Equus caballus ACSM5 acyl-CoA synthetase medium-chain family member 5

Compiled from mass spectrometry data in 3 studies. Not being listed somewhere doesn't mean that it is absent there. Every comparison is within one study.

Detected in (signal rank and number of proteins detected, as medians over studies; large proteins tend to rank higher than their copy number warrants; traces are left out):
- right ventricle	no. 530 of 4600 (1 study)
- left ventricle	no. 660 of 3600 (2 studies, 450 to 860)
- right atrium	no. 720 of 3900 (2 studies, 480 to 950)
- left atrium	no. 780 of 3100 (3 studies, 500 to 1100)